**Peroxidase (LOC542505) in Zea mays**

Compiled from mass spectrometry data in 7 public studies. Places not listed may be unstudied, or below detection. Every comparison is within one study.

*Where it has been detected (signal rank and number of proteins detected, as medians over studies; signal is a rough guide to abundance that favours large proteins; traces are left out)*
root  no. 43 of 990 (3 studies, 36 to 130)
root (Zea mays with Herbaspirillum seropedicae)  no. 190 of 1000 (1 study)

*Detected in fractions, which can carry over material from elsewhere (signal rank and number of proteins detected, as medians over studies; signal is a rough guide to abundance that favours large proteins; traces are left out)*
root, soluble fraction  no. 9 of 1100 (1 study)
root apoplast, apoplastic fluid  no. 16 of 1200 (1 study)

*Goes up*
drought (10 days) vs well-watered, in inbred B73 — RuBisCO-depleted leaf extracts of maize inbred B73 — 2x (n=3)

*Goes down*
Herbaspirillum seropedicae HRC54 inoculation vs uninoculated — roots of maize seedlings (var. Dekalb 7815) grown in CaCl2 solution — 1.8x (n=3)